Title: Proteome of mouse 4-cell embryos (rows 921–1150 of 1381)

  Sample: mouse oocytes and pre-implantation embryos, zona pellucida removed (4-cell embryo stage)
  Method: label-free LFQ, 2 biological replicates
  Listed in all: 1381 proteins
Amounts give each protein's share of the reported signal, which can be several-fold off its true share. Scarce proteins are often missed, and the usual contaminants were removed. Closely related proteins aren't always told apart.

Hydroxyacyl-coenzyme A dehydrogenase, mitochondrial (Hadh): 32 ppm; Lysophosphatidylcholine acyltransferase 1 (Lpcat1): 32 ppm; Aminoacyl tRNA synthase complex-interacting multifunctional protein 2 (Aimp2): 32 ppm; 3'(2'),5'-bisphosphate nucleotidase 1 (Bpnt1): 32 ppm; Phosphatidate phosphatase LPIN2 (Lpin2): 32 ppm; Eukaryotic translation initiation factor 5B (Eif5b): 31 ppm; Large ribosomal subunit protein eL33 (Rpl35a): 31 ppm, seen in 1 of 2; NADPH--cytochrome P450 reductase (Por): 31 ppm; Small ribosomal subunit protein eS27 (Rps27): 31 ppm, seen in 1 of 2; Rho GTPase-activating protein 1 (Arhgap1): 31 ppm; Cullin-2 (Cul2): 31 ppm; Polypyrimidine tract-binding protein 2 (Ptbp2): 31 ppm; ATP-binding cassette sub-family F member 1 (Abcf1): 31 ppm; Septin-7 (Septin7): 30 ppm; Anoctamin-10 (Ano10): 30 ppm; Bifunctional coenzyme A synthase (Coasy): 30 ppm; Importin subunit alpha-7 (Kpna6): 30 ppm; Ras-related protein Rab-9A (Rab9a): 30 ppm; Osteoclast-stimulating factor 1 (Ostf1): 30 ppm, seen in 1 of 2; F-box only protein 15 (Fbxo15): 30 ppm; Methionine aminopeptidase 2 (Metap2): 30 ppm; Prenylcysteine oxidase 1 (Pcyox1): 30 ppm; AP-1 complex subunit gamma-1 (Ap1g1): 30 ppm; DnaJ homolog subfamily C member 3 (Dnajc3): 30 ppm; Large ribosomal subunit protein uL6 (Rpl9): 30 ppm, seen in 1 of 2; TAR DNA-binding protein 43 (Tardbp): 29 ppm; Large proline-rich protein BAG6 (Bag6): 29 ppm; eIF5-mimic protein 2 (Bzw1): 29 ppm.
Cysteine-rich protein 2 (Crip2): 29 ppm, seen in 1 of 2; Ras-related GTP-binding protein A (Rraga): 29 ppm; Small ribosomal subunit protein eS26 (Rps26): 29 ppm, seen in 1 of 2; Glycolipid transfer protein (Gltp): 29 ppm; Catenin beta-1 (Ctnnb1): 29 ppm; Long-chain-fatty-acid--CoA ligase 4 (Acsl4): 29 ppm; Mitogen-activated protein kinase 3 (Mapk3): 29 ppm; Oxysterol-binding protein 1 (Osbp): 29 ppm; N-acetylneuraminate-9-phosphate synthase (Nans): 29 ppm; Protein transport protein Sec23A (Sec23a): 29 ppm; V-type proton ATPase subunit D (Atp6v1d): 28 ppm; Prefoldin subunit 5 (Pfdn5): 28 ppm, seen in 1 of 2; Tubulin alpha-1A chain (Tuba1a): 28 ppm, seen in 1 of 2; NADH dehydrogenase [ubiquinone] 1 alpha subcomplex subunit 13 (Ndufa13): 28 ppm, seen in 1 of 2; Phosphatidylinositol 4,5-bisphosphate 3-kinase catalytic subunit delta isoform (Pik3cd): 28 ppm; Leucine-rich repeat-containing protein 57 (Lrrc57): 28 ppm; Vigilin (Hdlbp): 28 ppm; ATPase inhibitor, mitochondrial (Atp5if1): 28 ppm, seen in 1 of 2; Eukaryotic translation initiation factor 2A (Eif2a): 28 ppm; Protein mago nashi homolog (Magoh/Magohb): 27 ppm, seen in 1 of 2; Ragulator complex protein LAMTOR3 (Lamtor3): 27 ppm, seen in 1 of 2; AH receptor-interacting protein (Aip): 27 ppm, seen in 1 of 2; PITH domain-containing protein 1 (Pithd1): 27 ppm; Short/branched chain specific acyl-CoA dehydrogenase, mitochondrial (Acadsb): 27 ppm; NHP2-like protein 1 (Snu13): 27 ppm; Splicing factor, proline- and glutamine-rich (Sfpq): 27 ppm; 3-mercaptopyruvate sulfurtransferase (Mpst): 27 ppm; (E3-independent) E2 ubiquitin-conjugating enzyme UBE2O (Ube2o): 27 ppm.
Proteasomal ubiquitin receptor ADRM1 (Adrm1): 26 ppm; Vesicle transport through interaction with t-SNAREs homolog 1B (Vti1b): 26 ppm; Phenylalanine--tRNA ligase alpha subunit (Farsa): 26 ppm; RAB11-binding protein RELCH (Relch): 26 ppm; Acyl-protein thioesterase 1 (Lypla1): 26 ppm, seen in 1 of 2; Complement component 1 Q subcomponent-binding protein, mitochondrial (C1qbp): 26 ppm; Peroxisomal coenzyme A diphosphatase NUDT7 (Nudt7): 26 ppm; Catenin alpha-1 (Ctnna1): 26 ppm; Metaxin-1 (Mtx1): 26 ppm; NADH dehydrogenase [ubiquinone] flavoprotein 1, mitochondrial (Ndufv1): 25 ppm; Alpha-ketoglutarate dehydrogenase component 4 (Kgd4): 25 ppm, seen in 1 of 2; Synaptojanin-1 (Synj1): 25 ppm; Bridging integrator 2 (Bin2): 25 ppm; Trafficking protein particle complex subunit 3 (Trappc3): 25 ppm, seen in 1 of 2; ATP-binding cassette sub-family D member 3 (Abcd3): 25 ppm; Cytochrome b-c1 complex subunit 9 (Uqcr10): 25 ppm, seen in 1 of 2; BRO1 domain-containing protein BROX (Brox): 25 ppm; Heat shock-related 70 kDa protein 2 (Hspa2): 25 ppm; Mitotic checkpoint protein BUB3 (Bub3): 25 ppm; Eukaryotic translation initiation factor 3 subunit G (Eif3g): 25 ppm; Dynactin subunit 1 (Dctn1): 25 ppm; N-acetylated-alpha-linked acidic dipeptidase 2 (Naalad2): 25 ppm; 26S proteasome regulatory subunit 6A (Psmc3): 24 ppm; Importin subunit alpha-4 (Kpna3): 24 ppm; Mitochondrial Rho GTPase 2 (Rhot2): 24 ppm; Ski oncogene (Ski): 24 ppm, seen in 1 of 2; Threonine--tRNA ligase 1, cytoplasmic (Tars1): 24 ppm; Alpha-mannosidase 2C1 (Man2c1): 24 ppm.
Pyridoxal-dependent decarboxylase domain-containing protein 1 (Pdxdc1): 24 ppm; Cytochrome c oxidase subunit 7A2, mitochondrial (Cox7a2): 23 ppm, seen in 1 of 2; Transforming acidic coiled-coil-containing protein 2 (Tacc2): 23 ppm; Golgi reassembly-stacking protein 2 (Gorasp2): 23 ppm; Serine/threonine-protein phosphatase 6 catalytic subunit (Ppp6c): 23 ppm; Small ribosomal subunit protein uS12 (Rps23): 23 ppm, seen in 1 of 2; E3 ubiquitin-protein ligase HUWE1 (Huwe1): 23 ppm, seen in 1 of 2; Heme oxygenase 2 (Hmox2): 23 ppm; Coronin-1B (Coro1b): 23 ppm; Small glutamine-rich tetratricopeptide repeat-containing protein alpha (Sgta): 23 ppm; Microtubule-associated protein 1 light chain 3 beta (Map1lc3b): 23 ppm, seen in 1 of 2; Thioredoxin domain-containing protein 17 (Txndc17): 22 ppm, seen in 1 of 2; Protein transport protein Sec61 subunit alpha isoform 1 (Sec61a1): 22 ppm; NADH dehydrogenase [ubiquinone] 1 beta subcomplex subunit 5, mitochondrial (Ndufb5): 22 ppm, seen in 1 of 2; ATP-dependent RNA helicase DDX39A (Ddx39a): 22 ppm; NADH dehydrogenase [ubiquinone] 1 alpha subcomplex subunit 8 (Ndufa8): 22 ppm; Thymidylate synthase (Tyms): 22 ppm; Prostaglandin reductase 1 (Ptgr1): 22 ppm, seen in 1 of 2; Alkyldihydroxyacetonephosphate synthase, peroxisomal (Agps): 22 ppm; Ubiquitin-like protein 4A (Ubl4a): 22 ppm, seen in 1 of 2; Heterogeneous nuclear ribonucleoprotein H (Hnrnph1): 22 ppm, seen in 1 of 2; 26S proteasome non-ATPase regulatory subunit 14 (Psmd14): 22 ppm; Succinyl-CoA:3-ketoacid coenzyme A transferase 1, mitochondrial (Oxct1): 22 ppm; Large ribosomal subunit protein eL34 (Rpl34): 22 ppm, seen in 1 of 2; ATP-binding cassette sub-family F member 3 (Abcf3): 22 ppm; Eukaryotic translation initiation factor 3 subunit E (Eif3e): 22 ppm; Transcription elongation factor A protein 1 (Tcea1): 22 ppm; Pyruvate dehydrogenase protein X component, mitochondrial (Pdhx): 21 ppm.
E3 ubiquitin-protein ligase HECTD1 (Hectd1): 21 ppm; Protein zwilch homolog (Zwilch): 21 ppm; Small ribosomal subunit protein eS21 (Rps21): 21 ppm, seen in 1 of 2; NIF3-like protein 1 (Nif3l1): 21 ppm; Ret finger protein-like 4A (Rfpl4a): 21 ppm, seen in 1 of 2; Serine/threonine-protein phosphatase 2A 56 kDa regulatory subunit gamma isoform (Ppp2r5c): 21 ppm; Motile sperm domain-containing protein 1 (Mospd1): 21 ppm; Non-POU domain-containing octamer-binding protein (Nono): 21 ppm, seen in 1 of 2; Eukaryotic translation initiation factor 4 gamma 2 (Eif4g2): 21 ppm; Dehydrogenase/reductase SDR family member 1 (Dhrs1): 21 ppm; Nuclear receptor-binding protein (Nrbp1): 21 ppm; NADH dehydrogenase [ubiquinone] 1 beta subcomplex subunit 10 (Ndufb10): 21 ppm; Copine-1 (Cpne1): 21 ppm; Signal recognition particle subunit SRP68 (Srp68): 21 ppm; Riboflavin kinase (Rfk): 21 ppm, seen in 1 of 2; BOS complex subunit NOMO1 (Nomo1): 21 ppm; Protein deacetylase HDAC6 (Hdac6): 21 ppm; Vesicle-associated membrane protein 8 (Vamp8): 21 ppm, seen in 1 of 2; GPI-anchor transamidase (Pigk): 20 ppm; E3 ubiquitin-protein ligase RNF170 (Rnf170): 20 ppm, seen in 1 of 2; NADH dehydrogenase [ubiquinone] 1 alpha subcomplex subunit 10, mitochondrial (Ndufa10): 20 ppm; Large ribosomal subunit protein uL14 (Rpl23): 20 ppm, seen in 1 of 2; N-acetylglucosamine-6-phosphate deacetylase (Amdhd2): 20 ppm; NADH dehydrogenase [ubiquinone] 1 beta subcomplex subunit 4 (Ndufb4): 20 ppm, seen in 1 of 2; Casein kinase II subunit alpha' (Csnk2a2): 20 ppm; Mitochondrial import inner membrane translocase subunit TIM16 (Pam16): 20 ppm, seen in 1 of 2; CCR4-NOT transcription complex subunit 9 (Cnot9): 20 ppm; Trafficking protein particle complex subunit 5 (Trappc5): 20 ppm.
Large ribosomal subunit protein uL16 (Rpl10/Rpl10l): 20 ppm; N-alpha-acetyltransferase 16, NatA auxiliary subunit (Naa16): 19 ppm; RNA 3'-terminal phosphate cyclase (RtcA): 19 ppm; Ubiquitin carboxyl-terminal hydrolase 30 (Usp30): 19 ppm; B-cell receptor-associated protein 31 (Bcap31): 19 ppm, seen in 1 of 2; Mitotic spindle assembly checkpoint protein MAD2A (Mad2l1): 19 ppm, seen in 1 of 2; Protein SET (Set): 19 ppm, seen in 1 of 2; V-type proton ATPase subunit F (Atp6v1f): 19 ppm, seen in 1 of 2; Band 4.1-like protein 2 (Epb41l2): 19 ppm; AKT-interacting protein (Aktip): 19 ppm; Cellular retinoic acid-binding protein 2 (Crabp2): 19 ppm, seen in 1 of 2; Choline transporter-like protein 2 (Slc44a2): 19 ppm, seen in 1 of 2; DnaJ homolog subfamily B member 1 (Dnajb1): 19 ppm; Casein kinase II subunit beta (Csnk2b): 19 ppm, seen in 1 of 2; SWI/SNF-related matrix-associated actin-dependent regulator of chromatin subfamily A member 5 (Smarca5): 19 ppm, seen in 1 of 2; ATPase family AAA domain-containing protein 3A (Atad3a): 19 ppm; Ras GTPase-activating protein-binding protein 2 (G3bp2): 19 ppm, seen in 1 of 2; Succinate--CoA ligase [ADP/GDP-forming] subunit alpha, mitochondrial (Suclg1): 19 ppm; Serine/threonine-protein phosphatase 2A 55 kDa regulatory subunit B alpha isoform (Ppp2r2a): 19 ppm; Ribonucleoside-diphosphate reductase large subunit (Rrm1): 18 ppm; Bleomycin hydrolase (Blmh): 18 ppm; Large ribosomal subunit protein uL22 (Rpl17): 18 ppm, seen in 1 of 2; Eukaryotic translation initiation factor 3 subunit M (Eif3m): 18 ppm; Translation initiation factor eIF2B subunit alpha (Eif2b1): 18 ppm; Protein ERGIC-53 (Lman1): 18 ppm; Ras-related protein Rab-8A (Rab8a): 18 ppm, seen in 1 of 2; Lysosome-associated membrane glycoprotein 2 (Lamp2): 18 ppm, seen in 1 of 2; Ubiquinol-cytochrome c reductase complex assembly factor 2 (Uqcc2): 18 ppm, seen in 1 of 2.
PDZ and LIM domain protein 1 (Pdlim1): 18 ppm, seen in 1 of 2; Selenocysteine-specific elongation factor (Eefsec): 18 ppm; Ragulator complex protein LAMTOR2 (Lamtor2): 18 ppm, seen in 1 of 2; Acyl-CoA-binding domain-containing protein 7 (Acbd7): 17 ppm; Mitochondrial fission regulator 2 (Mtfr2): 17 ppm; Elongation factor Ts, mitochondrial (Tsfm): 17 ppm; Eukaryotic translation initiation factor 4B (Eif4b): 17 ppm; Xaa-Pro aminopeptidase 1 (Xpnpep1): 17 ppm, seen in 1 of 2; Twinfilin-1 (Twf1): 17 ppm; Peptidyl-prolyl cis-trans isomerase H (Ppih): 17 ppm; Golgin subfamily A member 2 (Golga2): 17 ppm; Nucleotide exchange factor SIL1 (Sil1): 17 ppm; Ectonucleoside triphosphate diphosphohydrolase 6 (Entpd6): 17 ppm, seen in 1 of 2; Centromere-associated protein E (Cenpe): 17 ppm; NADH dehydrogenase [ubiquinone] iron-sulfur protein 8, mitochondrial (Ndufs8): 17 ppm; Sperm-associated antigen 1 (Spag1): 16 ppm; Glia maturation factor beta (Gmfb): 16 ppm; Nuclear pore complex protein Nup133 (Nup133): 16 ppm; Superkiller complex protein 8 (Skic8): 16 ppm; DNA replication licensing factor MCM4 (Mcm4): 16 ppm, seen in 1 of 2; Probable inactive 1-aminocyclopropane-1-carboxylate synthase-like protein 2 (Accsl): 16 ppm, seen in 1 of 2; Small nuclear ribonucleoprotein Sm D3 (Snrpd3): 16 ppm, seen in 1 of 2; Cytochrome c oxidase subunit 5B, mitochondrial (Cox5b): 16 ppm, seen in 1 of 2; Translocon-associated protein subunit delta (Ssr4): 16 ppm, seen in 1 of 2; Transmembrane 9 superfamily member 4 (Tm9sf4): 16 ppm; Calpastatin (Cast): 16 ppm; Eukaryotic translation initiation factor 3 subunit F (Eif3f): 16 ppm, seen in 1 of 2; Glucosamine 6-phosphate N-acetyltransferase (Gnpnat1): 16 ppm.
Serine/threonine-protein phosphatase 6 regulatory ankyrin repeat subunit B (Ankrd44): 15 ppm; Peptide-N(4)-(N-acetyl-beta-glucosaminyl)asparagine amidase (Ngly1): 15 ppm; Omega-amidase NIT2 (Nit2): 15 ppm, seen in 1 of 2; LanC-like protein 2 (Lancl2): 15 ppm; 26S proteasome non-ATPase regulatory subunit 4 (Psmd4): 15 ppm, seen in 1 of 2; Aldehyde dehydrogenase family 16 member A1 (Aldh16a1): 15 ppm; Guanine nucleotide-binding protein G(i) subunit alpha-2 (Gnai2): 15 ppm, seen in 1 of 2; MAD2L1-binding protein (Mad2l1bp): 15 ppm; NADH dehydrogenase [ubiquinone] 1 alpha subcomplex subunit 12 (Ndufa12): 15 ppm, seen in 1 of 2; Pantothenate kinase 3 (Pank3): 15 ppm; GrpE protein homolog 1, mitochondrial (Grpel1): 15 ppm, seen in 1 of 2; Acyl-protein thioesterase 2 (Lypla2): 15 ppm, seen in 1 of 2; AP-2 complex subunit alpha-1 (Ap2a1): 15 ppm; C2 domain-containing protein 5 (C2cd5): 15 ppm; Ubiquitin carboxyl-terminal hydrolase 46 (Usp46): 15 ppm; Syntaxin-8 (Stx8): 15 ppm; Phenylalanine--tRNA ligase beta subunit (Farsb): 14 ppm; Glutathione S-transferase kappa 1 (Gstk1): 14 ppm, seen in 1 of 2; Hydroxymethylglutaryl-CoA synthase, cytoplasmic (Hmgcs1): 14 ppm, seen in 1 of 2; Calcium channel flower homolog (Cacfd1): 14 ppm, seen in 1 of 2; Small ribosomal subunit protein uS5 (Rps2): 14 ppm, seen in 1 of 2; DNA topoisomerase 1 (Top1): 14 ppm, seen in 1 of 2; 26S proteasome non-ATPase regulatory subunit 8 (Psmd8): 14 ppm, seen in 1 of 2; ADP-ribosylation factor 6 (Arf6): 14 ppm, seen in 1 of 2; Selenoprotein S (Selenos): 14 ppm, seen in 1 of 2; Serine/threonine-protein kinase WNK2 (Wnk2): 14 ppm; DDB1- and CUL4-associated factor 8 (Dcaf8): 14 ppm; Dipeptidyl peptidase 3 (Dpp3): 14 ppm, seen in 1 of 2.
Nuclear protein localization protein 4 homolog (Nploc4): 14 ppm, seen in 1 of 2; ATP-binding cassette sub-family B member 6 (Abcb6): 13 ppm, seen in 1 of 2; DNA mismatch repair protein Msh2 (Msh2): 13 ppm; GDP-L-fucose synthase (Gfus): 13 ppm, seen in 1 of 2; Elongation factor G, mitochondrial (Gfm1): 13 ppm, seen in 1 of 2; Large ribosomal subunit protein uL3 (Rpl3): 13 ppm, seen in 1 of 2.